## Pseudomonas putida phhA, Phenylalanine-4-hydroxylase

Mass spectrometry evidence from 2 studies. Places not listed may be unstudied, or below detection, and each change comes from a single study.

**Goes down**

* 30 mM NaF vs no NaF in PP_3125 deletion — Pseudomonas putida KT2440 cells in early exponential growth — 14x (n=3)
* 0.2 mM NaF vs no NaF in crcB deletion — Pseudomonas putida KT2440 cells in early exponential growth — 10x (n=3)
* 0.5 uM PQQ vs DMSO, start-phase culture — Pseudomonas putida KT2440 cells — 7x (n=4)
* 50 uM PQQ vs DMSO, start-phase culture — Pseudomonas putida KT2440 cells — 11x (n=4)